Title: putative proteasome subunit alpha type 1 (TGGT1_278050) in Toxoplasma gondii

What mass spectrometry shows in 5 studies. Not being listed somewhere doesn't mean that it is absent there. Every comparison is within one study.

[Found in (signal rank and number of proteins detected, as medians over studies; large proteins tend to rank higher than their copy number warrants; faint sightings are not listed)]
  cultured cells — no. 360 of 2600 (1 study)
  tachyzoites — no. 470 of 4400 (3 studies, 300 to 570)

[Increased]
  Toxoplasma gondii infection vs uninfected — cultured human cells — quantified only in infected (n=6)